# Mesocricetus auratus Ckap4 (Cytoskeleton-associated protein 4)

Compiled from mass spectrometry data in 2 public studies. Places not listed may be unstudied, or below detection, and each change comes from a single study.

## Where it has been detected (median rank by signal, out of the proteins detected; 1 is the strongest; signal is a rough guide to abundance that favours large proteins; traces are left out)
- BHK-21 cells  #35 of 7000 (1 study)
- inferior colliculus  #2600 of 5000 (1 study)

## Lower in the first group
- 4 °C cold exposure vs 37 °C [hamster BHK-21 fibroblast cells]: 1.4x (n=4)